tsf, Elongation factor Ts in Akkermansia muciniphila

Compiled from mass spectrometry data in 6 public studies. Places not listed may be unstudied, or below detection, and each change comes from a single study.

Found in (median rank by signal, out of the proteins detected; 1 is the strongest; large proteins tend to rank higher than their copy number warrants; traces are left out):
• cultured cells	no. 100 of 1400 (4 studies, 38 to 140)
• feces (Mus musculus with Bacteroides caecimuris with Akkermansia muciniphila)	no. 1300 of 3900 (1 study)

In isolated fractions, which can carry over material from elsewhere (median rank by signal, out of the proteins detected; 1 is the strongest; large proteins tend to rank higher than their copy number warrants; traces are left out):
• cultured cells, extracellular vesicles	no. 36 of 1200 (1 study)
• cultured cells, EV-free supernatant	no. 46 of 1000 (1 study)

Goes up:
• added Akkermansia muciniphila vs Bacteroides caecimuris alone, in control mice, in feces of gnotobiotic mice colonized with Bacteroides caecimuris: quantified only in wild type, +Akkermansia (n=6)
• added Akkermansia muciniphila vs Bacteroides caecimuris alone, in Hsp60-deleted mice, in feces of gnotobiotic mice colonized with Bacteroides caecimuris: quantified only in Hsp60 deletion, +Akkermansia (n=6)